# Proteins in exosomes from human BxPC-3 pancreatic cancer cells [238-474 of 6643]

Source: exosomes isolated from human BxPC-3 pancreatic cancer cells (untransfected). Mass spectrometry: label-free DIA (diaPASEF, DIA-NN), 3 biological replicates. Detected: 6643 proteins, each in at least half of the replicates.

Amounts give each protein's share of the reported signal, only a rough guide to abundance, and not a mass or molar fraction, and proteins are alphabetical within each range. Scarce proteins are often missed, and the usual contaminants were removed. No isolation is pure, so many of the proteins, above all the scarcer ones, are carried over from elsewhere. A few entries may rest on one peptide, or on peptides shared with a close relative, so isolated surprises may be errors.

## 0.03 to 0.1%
- AARS1 (Alanine--tRNA ligase, cytoplasmic) [P49588]: annotated in: cytoplasm and nucleus
- ACAA1 (3-ketoacyl-CoA thiolase, peroxisomal) [P09110]: annotated in: peroxisome
- ACAN (Aggrecan core protein) [P16112]: annotated in: secreted and extracellular space
- ACLY (ATP-citrate synthase) [P53396]: annotated in: cytoplasm and cytosol
- ACTN4 (Alpha-actinin-4) [O43707]: annotated in: nucleus and cytoplasm
- ADH5 (Alcohol dehydrogenase class-3) [P11766]: annotated in: cytoplasm
- AHNAK (Neuroblast differentiation-associated protein AHNAK) [Q09666]: annotated in: nucleus
- ANP32B (Acidic leucine-rich nuclear phosphoprotein 32 family member B) [Q92688]: annotated in: nucleus and cytoplasm
- AOC3 (Amine oxidase [copper-containing] 3) [Q16853]: annotated in: cell membrane
- AP2A1 (AP-2 complex subunit alpha-1) [O95782]: annotated in: cell membrane and membrane
- AP3B1 (AP-3 complex subunit beta-1) [O00203]: annotated in: cytoplasmic vesicle and clathrin-coated vesicle membrane
- ARF6 (ADP-ribosylation factor 6) [P62330]: annotated in: cytoplasm and cytosol
- ARHGDIA (Rho GDP-dissociation inhibitor 1) [P52565]: annotated in: cytoplasm
- ARHGDIB (Rho GDP-dissociation inhibitor 2) [P52566]: annotated in: cytoplasm and cytosol
- ARPC1B (Actin-related protein 2/3 complex subunit 1B) [O15143]: annotated in: cytoplasm and cytoskeleton
- ARPC2 (Actin-related protein 2/3 complex subunit 2) [O15144]: annotated in: cytoplasm and cytoskeleton
- ARPC3 (Actin-related protein 2/3 complex subunit 3) [O15145]: annotated in: cytoplasm and cytoskeleton
- ARPC5 (Actin-related protein 2/3 complex subunit 5) [O15511]: annotated in: cytoplasm and cytoskeleton
- ASS1 (Argininosuccinate synthase) [P00966]: annotated in: cytoplasm and cytosol
- ATIC (Bifunctional purine biosynthesis protein ATIC) [P31939]: annotated in: cytoplasm and cytosol
- ATP1B3 (Sodium/potassium-transporting ATPase subunit beta-3) [P54709]: annotated in: apical cell membrane and basolateral cell membrane
- ATP5F1A (ATP synthase F(1) complex subunit alpha, mitochondrial) [P25705]: annotated in: mitochondrion and cell membrane
- BANF1 (Barrier-to-autointegration factor) [O75531]: annotated in: nucleus and chromosome
- BROX (BRO1 domain-containing protein BROX) [Q5VW32]: annotated in: nucleus
- BST2 (Bone marrow stromal antigen 2) [Q10589]: annotated in: Golgi and cell membrane
- C4B (Complement C4-B) [P0C0L5]: annotated in: secreted and synapse
- CANX (Calnexin) [P27824]: annotated in: endoplasmic reticulum and mitochondrion
- CAPG (Macrophage-capping protein) [P40121]: annotated in: nucleus and cytoplasm
- CAPZB (F-actin-capping protein subunit beta) [P47756]: annotated in: cytoplasm and cytoskeleton
- CCT4 (T-complex protein 1 subunit delta) [P50991]: annotated in: cytoplasm and melanosome
- CCT5 (T-complex protein 1 subunit epsilon) [P48643]: annotated in: cytoplasm and cytoskeleton
- CCT7 (T-complex protein 1 subunit eta) [Q99832]: annotated in: cytoplasm
- CCT8 (T-complex protein 1 subunit theta) [P50990]: annotated in: cytoplasm and cytoskeleton
- CD5L (CD5 antigen-like) [O43866]: annotated in: secreted and cytoplasm
- CD70 (CD70 antigen) [P32970]: annotated in: cell membrane
- CD81 (CD81 antigen) [P60033]: annotated in: cell membrane and basolateral cell membrane
- CLIC4 (Chloride intracellular channel protein 4) [Q9Y696]: annotated in: cytoplasm and cytoskeleton
- CLTA (Clathrin light chain A) [P09496]: annotated in: cytoplasmic vesicle membrane and membrane
- CLTB (Clathrin light chain B) [P09497]: annotated in: cytoplasmic vesicle membrane and membrane
- CP (Ceruloplasmin) [P00450]: annotated in: secreted
- CTPS1 (CTP synthase 1) [P17812]: annotated in: cytoplasm and cytosol
- CTSD (Cathepsin D) [P07339]: annotated in: lysosome and melanosome
- DARS1 (Aspartate--tRNA ligase, cytoplasmic) [P14868]: annotated in: cytoplasm and cytosol
- DBI (Acyl-CoA-binding protein) [P07108]: annotated in: endoplasmic reticulum and Golgi
- DDOST (Dolichyl-diphosphooligosaccharide--protein glycosyltransferase 48 kDa subunit) [P39656]: annotated in: endoplasmic reticulum
- DDX3X (ATP-dependent RNA helicase DDX3X) [O00571]: annotated in: cell membrane and nucleus
- DDX3Y (ATP-dependent RNA helicase DDX3Y) [O15523]: annotated in: cytoplasm and nucleus
- DDX5 (Probable ATP-dependent RNA helicase DDX5) [P17844]: annotated in: nucleus and nucleolus
- DEK (Protein DEK) [P35659]: annotated in: nucleus
- DHX9 (ATP-dependent RNA helicase A) [Q08211]: annotated in: nucleus and nucleoplasm
- DNAJA1 (DnaJ homolog subfamily A member 1) [P31689]: annotated in: membrane and cytoplasm
- DNAJA2 (DnaJ homolog subfamily A member 2) [O60884]: annotated in: membrane
- DNM2 (Dynamin-2) [P50570]: annotated in: cytoplasm and cytoskeleton
- DPYSL2 (Dihydropyrimidinase-related protein 2) [Q16555]: annotated in: cytoplasm and cytosol
- DSTN (Destrin) [P60981]
- DYNC1H1 (Cytoplasmic dynein 1 heavy chain 1) [Q14204]: annotated in: cytoplasm and cytoskeleton
- DYNLL1 (Dynein light chain 1, cytoplasmic) [P63167]: annotated in: cytoplasm and cytoskeleton
- EEF1D (Elongation factor 1-delta) [P29692]: annotated in: nucleus
- EEF1G (Elongation factor 1-gamma) [P26641]
- EHD1 (EH domain-containing protein 1) [Q9H4M9]: annotated in: recycling endosome membrane and early endosome membrane
- EHD3 (EH domain-containing protein 3) [Q9NZN3]: annotated in: recycling endosome membrane and cell membrane
- EHD4 (EH domain-containing protein 4) [Q9H223]: annotated in: early endosome membrane and recycling endosome membrane
- EIF1AX (Eukaryotic translation initiation factor 1A, X-chromosomal) [P47813]: annotated in: cytoplasm
- EIF3A (Eukaryotic translation initiation factor 3 subunit A) [Q14152]: annotated in: cytoplasm
- EIF3B (Eukaryotic translation initiation factor 3 subunit B) [P55884]: annotated in: cytoplasm and stress granule
- EIF3CL (Eukaryotic translation initiation factor 3 subunit C-like protein) [B5ME19]: annotated in: cytoplasm
- EIF3F (Eukaryotic translation initiation factor 3 subunit F) [O00303]: annotated in: cytoplasm
- EIF4A3 (Eukaryotic initiation factor 4A-III) [P38919]: annotated in: nucleus and cytoplasm
- ENO3 (Beta-enolase) [P13929]: annotated in: cytoplasm
- EPRS1 (Bifunctional glutamate/proline--tRNA ligase) [P07814]: annotated in: cytoplasm and cytosol
- EZR (Ezrin) [P15311]: annotated in: apical cell membrane and cell projection
- FAU (Ubiquitin-like FUBI-ribosomal protein eS30 fusion protein) [P62861]: annotated in: cytoplasm and nucleus
- FBL (rRNA 2'-O-methyltransferase fibrillarin) [P22087]: annotated in: nucleus and nucleolus
- FCER1G (High affinity immunoglobulin epsilon receptor subunit gamma) [P30273]: annotated in: cell membrane
- FKBP1A (Peptidyl-prolyl cis-trans isomerase FKBP1A) [P62942]: annotated in: cytoplasm and cytosol
- GALK1 (Galactokinase) [P51570]
- GARS1 (Glycine--tRNA ligase) [P41250]: annotated in: cytoplasm and cell projection
- GDI2 (Rab GDP dissociation inhibitor beta) [P50395]: annotated in: cytoplasm and membrane
- GGT1 (Glutathione hydrolase 1 proenzyme) [P19440]: annotated in: cell membrane
- GPC4 (Glypican-4) [O75487]: annotated in: cell membrane and secreted
- GPX1 (Glutathione peroxidase 1) [P07203]: annotated in: cytoplasm and mitochondrion
- GRB2 (Growth factor receptor-bound protein 2) [P62993]: annotated in: nucleus and cytoplasm
- GSTP1 (Glutathione S-transferase P) [P09211]: annotated in: cytoplasm and mitochondrion
- GTPBP4 (GTP-binding protein 4) [Q9BZE4]: annotated in: nucleus and nucleolus
- H1-0 (Histone H1.0) [P07305]: annotated in: nucleus and chromosome
- HLA-A (HLA class I histocompatibility antigen, A alpha chain) [P04439]: annotated in: cell membrane and endoplasmic reticulum
- HLA-B (HLA class I histocompatibility antigen, B alpha chain) [P01889]: annotated in: cell membrane and endoplasmic reticulum
- HMGB2 (High mobility group protein B2) [P26583]: annotated in: nucleus and chromosome
- HNRNPA2B1 (Heterogeneous nuclear ribonucleoproteins A2/B1) [P22626]: annotated in: nucleus and nucleoplasm
- HNRNPA3 (Heterogeneous nuclear ribonucleoprotein A3) [P51991]: annotated in: nucleus
- HNRNPD (Heterogeneous nuclear ribonucleoprotein D0) [Q14103]: annotated in: nucleus and cytoplasm
- HNRNPF (Heterogeneous nuclear ribonucleoprotein F) [P52597]: annotated in: nucleus and nucleoplasm
- HNRNPH1 (Heterogeneous nuclear ribonucleoprotein H) [P31943]: annotated in: nucleus and nucleoplasm
- HNRNPL (Heterogeneous nuclear ribonucleoprotein L) [P14866]: annotated in: nucleus and nucleoplasm
- HNRNPM (Heterogeneous nuclear ribonucleoprotein M) [P52272]: annotated in: nucleus and nucleolus
- HP1BP3 (Heterochromatin protein 1-binding protein 3) [Q5SSJ5]: annotated in: nucleus and chromosome
- HSPA1A (Heat shock 70 kDa protein 1A) [P0DMV8]: annotated in: cytoplasm and nucleus
- HSPA9 (Stress-70 protein, mitochondrial) [P38646]: annotated in: mitochondrion and nucleus
- HSPD1 (60 kDa heat shock protein, mitochondrial) [P10809]: annotated in: mitochondrion
- HSPH1 (Heat shock protein 105 kDa) [Q92598]: annotated in: cytoplasm
- IARS1 (Isoleucine--tRNA ligase, cytoplasmic) [P41252]: annotated in: cytoplasm and cytosol
- IGLL5 (Immunoglobulin lambda-like polypeptide 5) [B9A064]: annotated in: secreted
- IL4I1 (L-amino-acid oxidase) [Q96RQ9]: annotated in: secreted and lysosome
- IMPDH2 (Inosine-5'-monophosphate dehydrogenase 2) [P12268]: annotated in: cytoplasm and nucleus
- IQGAP1 (Ras GTPase-activating-like protein IQGAP1) [P46940]: annotated in: cell membrane and nucleus
- ITGA4 (Integrin alpha-4) [P13612]: annotated in: membrane
- ITGA5 (Integrin alpha-5) [P08648]: annotated in: cell membrane and cell junction
- JCHAIN (Immunoglobulin J chain) [P01591]: annotated in: secreted
- KHDRBS1 (KH domain-containing, RNA-binding, signal transduction-associated protein 1) [Q07666]: annotated in: nucleus and cytoplasm
- KIF20B (Kinesin-like protein KIF20B) [Q96Q89]: annotated in: nucleus and cytoplasm
- KPNB1 (Importin subunit beta-1) [Q14974]: annotated in: cytoplasm and nucleus
- LARS1 (Leucine--tRNA ligase, cytoplasmic) [Q9P2J5]: annotated in: cytoplasm
- LGALS3 (Galectin-3) [P17931]: annotated in: cytoplasm and nucleus
- LYN (Tyrosine-protein kinase Lyn) [P07948]: annotated in: cell membrane and nucleus
- LYPLA1 (Acyl-protein thioesterase 1) [O75608]: annotated in: cytoplasm and cell membrane
- MATR3 (Matrin-3) [P43243]: annotated in: nucleus
- MCM2 (DNA replication licensing factor MCM2) [P49736]: annotated in: nucleus and chromosome
- MCM4 (DNA replication licensing factor MCM4) [P33991]: annotated in: nucleus and chromosome
- MCM7 (DNA replication licensing factor MCM7) [P33993]: annotated in: nucleus and chromosome
- MDH1 (Malate dehydrogenase, cytoplasmic) [P40925]: annotated in: cytoplasm and cytosol
- MDH2 (Malate dehydrogenase, mitochondrial) [P40926]: annotated in: mitochondrion
- MTHFD1 (C-1-tetrahydrofolate synthase, cytoplasmic) [P11586]: annotated in: cytoplasm
- MYH9 (Myosin-9) [P35579]: annotated in: cytoplasm and cytoskeleton
- MYL12B (Myosin regulatory light chain 12B) [O14950]
- NAP1L1 (Nucleosome assembly protein 1-like 1) [P55209]: annotated in: nucleus and melanosome
- NARS1 (Asparagine--tRNA ligase, cytoplasmic) [O43776]: annotated in: cytoplasm
- NONO (Non-POU domain-containing octamer-binding protein) [Q15233]: annotated in: nucleus and nucleolus
- NPM1 (Nucleophosmin) [P06748]: annotated in: nucleus and nucleolus
- NRAS (GTPase NRas) [P01111]: annotated in: cell membrane and Golgi
- PA2G4 (Proliferation-associated protein 2G4) [Q9UQ80]: annotated in: cytoplasm and nucleus
- PABPC4 (Polyadenylate-binding protein 4) [Q13310]: annotated in: cytoplasm
- PACSIN2 (Protein kinase C and casein kinase substrate in neurons protein 2) [Q9UNF0]: annotated in: cytoplasm and cytoskeleton
- PDCD6 (Programmed cell death protein 6) [O75340]: annotated in: endoplasmic reticulum and cytoplasmic vesicle
- PFKL (ATP-dependent 6-phosphofructokinase, liver type) [P17858]: annotated in: cytoplasm
- PGAM1 (Phosphoglycerate mutase 1) [P18669]
- PGD (6-phosphogluconate dehydrogenase, decarboxylating) [P52209]: annotated in: cytoplasm
- PLEK (Pleckstrin) [P08567]
- PON1 (Serum paraoxonase/arylesterase 1) [P27169]: annotated in: secreted and extracellular space
- PPP1CA (Serine/threonine-protein phosphatase PP1-alpha catalytic subunit) [P62136]: annotated in: cytoplasm and nucleus
- PPP1CB (Serine/threonine-protein phosphatase PP1-beta catalytic subunit) [P62140]: annotated in: cytoplasm and nucleus
- PPP2R1A (Serine/threonine-protein phosphatase 2A 65 kDa regulatory subunit A alpha isoform) [P30153]: annotated in: cytoplasm and nucleus
- PRDX5 (Peroxiredoxin-5, mitochondrial) [P30044]: annotated in: mitochondrion and cytoplasm
- PRDX6 (Peroxiredoxin-6) [P30041]: annotated in: cytoplasm and lysosome
- PRKDC (DNA-dependent protein kinase catalytic subunit) [P78527]: annotated in: nucleus and nucleolus
- PRMT1 (Protein arginine N-methyltransferase 1) [Q99873]: annotated in: nucleus and nucleoplasm
- PRPF40A (Pre-mRNA-processing factor 40 homolog A) [O75400]: annotated in: nucleus
- PSMA7 (Proteasome subunit alpha type-7) [O14818]: annotated in: cytoplasm and nucleus
- PSMC1 (26S proteasome regulatory subunit 4) [P62191]: annotated in: cytoplasm and nucleus
- PSMC2 (26S proteasome regulatory subunit 7) [P35998]: annotated in: cytoplasm
- PSMC3 (26S proteasome regulatory subunit 6A) [P17980]: annotated in: cytoplasm and nucleus
- PSMC5 (26S proteasome regulatory subunit 8) [P62195]: annotated in: cytoplasm and nucleus
- PSMD14 (26S proteasome non-ATPase regulatory subunit 14) [O00487]
- PSMD7 (26S proteasome non-ATPase regulatory subunit 7) [P51665]
- PSTPIP1 (Proline-serine-threonine phosphatase-interacting protein 1) [O43586]: annotated in: cytoplasm and cell membrane
- PYGL (Glycogen phosphorylase, liver form) [P06737]: annotated in: cytoplasm and cytosol
- RAB14 (Ras-related protein Rab-14) [P61106]: annotated in: recycling endosome and early endosome membrane
- RAB1B (Ras-related protein Rab-1B) [Q9H0U4]: annotated in: cytoplasm and membrane
- RAB2A (Ras-related protein Rab-2A) [P61019]: annotated in: endoplasmic reticulum and melanosome
- RCC2 (Protein RCC2) [Q9P258]: annotated in: nucleus and nucleolus
- RNH1 (Ribonuclease inhibitor) [P13489]: annotated in: cytoplasm and nucleus
- RP2 (Protein XRP2) [O75695]: annotated in: cell membrane and cell projection
- RPL10A (Large ribosomal subunit protein uL1) [P62906]: annotated in: cytoplasm
- RPL19 (Large ribosomal subunit protein eL19) [P84098]: annotated in: cytoplasm
- RPL23 (Large ribosomal subunit protein uL14) [P62829]: annotated in: cytoplasm
- RPL34 (Large ribosomal subunit protein eL34) [P49207]: annotated in: cytoplasm and cytosol
- RPL35 (Large ribosomal subunit protein uL29) [P42766]: annotated in: cytoplasm
- RPL36 (Large ribosomal subunit protein eL36) [Q9Y3U8]: annotated in: cytoplasm and cytosol
- RPL36A (Large ribosomal subunit protein eL42) [P83881]: annotated in: cytoplasm
- RPL6 (Large ribosomal subunit protein eL6) [Q02878]: annotated in: cytoplasm and cytosol
- RPL7 (Large ribosomal subunit protein uL30) [P18124]: annotated in: cytoplasm
- RPLP1 (Large ribosomal subunit protein P1) [P05386]
- RPS12 (Small ribosomal subunit protein eS12) [P25398]: annotated in: cytoplasm and nucleus
- RPS15 (Small ribosomal subunit protein uS19) [P62841]: annotated in: cytoplasm
- RPS15A (Small ribosomal subunit protein uS8) [P62244]: annotated in: cytoplasm and nucleus
- RPS19 (Small ribosomal subunit protein eS19) [P39019]: annotated in: cytoplasm and nucleus
- RPS27 (Small ribosomal subunit protein eS27) [P42677]: annotated in: cytoplasm and nucleus
- RPS27L (Ribosomal protein eS27-like) [Q71UM5]
- RPS5 (Small ribosomal subunit protein uS7) [P46782]: annotated in: cytoplasm and nucleus
- RUVBL1 (RuvB-like 1) [Q9Y265]: annotated in: nucleus and nucleoplasm
- RUVBL2 (RuvB-like 2) [Q9Y230]: annotated in: nucleus and nucleoplasm
- S100A10 (Protein S100-A10) [P60903]
- S100A11 (Protein S100-A11) [P31949]: annotated in: cytoplasm and nucleus
- S100A8 (Protein S100-A8) [P05109]: annotated in: secreted and cytoplasm
- S100A9 (Protein S100-A9) [P06702]: annotated in: secreted and cytoplasm
- SAMHD1 (Deoxynucleoside triphosphate triphosphohydrolase SAMHD1) [Q9Y3Z3]: annotated in: nucleus and chromosome
- SAR1A (Small COPII coat GTPase SAR1A) [Q9NR31]: annotated in: endoplasmic reticulum and Golgi
- SARS1 (Serine--tRNA ligase, cytoplasmic) [P49591]: annotated in: cytoplasm and nucleus
- SERPINH1 (Serpin H1) [P50454]: annotated in: endoplasmic reticulum
- SF3B2 (Splicing factor 3B subunit 2) [Q13435]: annotated in: nucleus
- SFPQ (Splicing factor, proline- and glutamine-rich) [P23246]: annotated in: nucleus and cytoplasm
- SHMT2 (Serine hydroxymethyltransferase, mitochondrial) [P34897]: annotated in: mitochondrion and cytoplasm
- SLC16A3 (Monocarboxylate transporter 4) [O15427]: annotated in: cell membrane and basolateral cell membrane
- SLC1A5 (Neutral amino acid transporter B(0)) [Q15758]: annotated in: cell membrane and melanosome
- SLC25A3 (Solute carrier family 25 member 3) [Q00325]: annotated in: mitochondrion
- SLC25A5 (ADP/ATP translocase 2) [P05141]: annotated in: mitochondrion and membrane
- SLC2A5 (Solute carrier family 2, facilitated glucose transporter member 5) [P22732]: annotated in: apical cell membrane and cell membrane
- SND1 (Staphylococcal nuclease domain-containing protein 1) [Q7KZF4]: annotated in: cytoplasm and nucleus
- SNRNP70 (U1 small nuclear ribonucleoprotein 70 kDa) [P08621]: annotated in: nucleus and nucleoplasm
- SNRPD2 (Small nuclear ribonucleoprotein Sm D2) [P62316]: annotated in: cytoplasm and cytosol
- SNRPD3 (Small nuclear ribonucleoprotein Sm D3) [P62318]: annotated in: cytoplasm and cytosol
- SNRPE (Small nuclear ribonucleoprotein E) [P62304]: annotated in: cytoplasm and cytosol
- SRI (Sorcin) [P30626]: annotated in: cytoplasm and sarcoplasmic reticulum membrane
- SRM (Spermidine synthase) [P19623]
- SRP14 (Signal recognition particle 14 kDa protein) [P37108]: annotated in: cytoplasm
- SRP9 (Signal recognition particle 9 kDa protein) [P49458]: annotated in: cytoplasm
- SSB (Lupus La protein) [P05455]: annotated in: nucleus
- SSRP1 (FACT complex subunit SSRP1) [Q08945]: annotated in: nucleus and nucleolus
- ST13 (Hsc70-interacting protein) [P50502]: annotated in: cytoplasm
- STIP1 (Stress-induced-phosphoprotein 1) [P31948]: annotated in: cytoplasm and nucleus
- STOM (Stomatin) [P27105]: annotated in: cell membrane and cytoplasm
- TAGLN2 (Transgelin-2) [P37802]
- TBK1 (Serine/threonine-protein kinase TBK1) [Q9UHD2]: annotated in: cytoplasm
- TFRC (Transferrin receptor protein 1) [P02786]: annotated in: cell membrane and melanosome
- THBD (Thrombomodulin) [P07204]: annotated in: membrane
- TIMP3 (Metalloproteinase inhibitor 3) [P35625]: annotated in: secreted and extracellular space
- TKT (Transketolase) [P29401]
- TLN1 (Talin-1) [Q9Y490]: annotated in: cell projection and ruffle membrane
- TOP1 (DNA topoisomerase 1) [P11387]: annotated in: nucleus and nucleolus
- TPI1 (Triosephosphate isomerase) [P60174]: annotated in: cytoplasm
- TPM4 (Tropomyosin alpha-4 chain) [P67936]: annotated in: cytoplasm and cytoskeleton
- TPP2 (Tripeptidyl-peptidase 2) [P29144]: annotated in: cytoplasm and nucleus
- TRA2B (Transformer-2 protein homolog beta) [P62995]: annotated in: nucleus
- TRIM28 (Transcription intermediary factor 1-beta) [Q13263]: annotated in: nucleus
- TTYH3 (Protein tweety homolog 3) [Q9C0H2]: annotated in: cell membrane
- TUBB6 (Tubulin beta-6 chain) [Q9BUF5]: annotated in: cytoplasm and cytoskeleton
- U2AF1 (Splicing factor U2AF 35 kDa subunit) [Q01081]: annotated in: nucleus
- UBA1 (Ubiquitin-like modifier-activating enzyme 1) [P22314]: annotated in: cytoplasm and mitochondrion
- VARS1 (Valine--tRNA ligase) [P26640]
- VASP (Vasodilator-stimulated phosphoprotein) [P50552]: annotated in: cytoplasm and cytoskeleton
- VCP (Transitional endoplasmic reticulum ATPase) [P55072]: annotated in: cytoplasm and cytosol
- VDAC1 (Non-selective voltage-gated ion channel VDAC1) [P21796]: annotated in: mitochondrion and cell membrane
- VDAC2 (Non-selective voltage-gated ion channel VDAC2) [P45880]: annotated in: mitochondrion and membrane
- VIM (Vimentin) [P08670]: annotated in: cytoplasm and cytoskeleton
- XRCC5 (X-ray repair cross-complementing protein 5) [P13010]: annotated in: nucleus and nucleolus
- XRCC6 (X-ray repair cross-complementing protein 6) [P12956]: annotated in: nucleus and chromosome
- YWHAB (14-3-3 protein beta/alpha) [P31946]: annotated in: cytoplasm and melanosome
- YWHAE (14-3-3 protein epsilon) [P62258]: annotated in: nucleus and cytoplasm